**SPAC5H10.03 – Probable phosphatase SPAC5H10.03, Schizosaccharomyces pombe**

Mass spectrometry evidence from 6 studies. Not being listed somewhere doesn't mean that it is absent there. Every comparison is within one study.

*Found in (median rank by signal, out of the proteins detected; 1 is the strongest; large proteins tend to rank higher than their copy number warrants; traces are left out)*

- cultured cells  no. 220 of 1800 (4 studies, 170 to 300)

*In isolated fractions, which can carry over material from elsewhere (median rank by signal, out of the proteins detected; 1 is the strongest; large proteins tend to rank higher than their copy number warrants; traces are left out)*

- cultured cells, culture medium  no. 430 of 2800 (1 study)

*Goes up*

- culture medium of Schizosaccharomyces pombe cells grown in defined synthetic medium for 12 h; phosphate starvation for 12 h vs phosphate-replete medium: 2.3x (n=3)

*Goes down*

- fission yeast p41-nmt1:slp1 cells grown in EMM; thiamine (6 h, slp1 repression) vs 0 h: 1.5x (n=4)
- Schizosaccharomyces pombe whole-cell lysates; phosphate-free medium for 24 h vs before starvation: 1.3x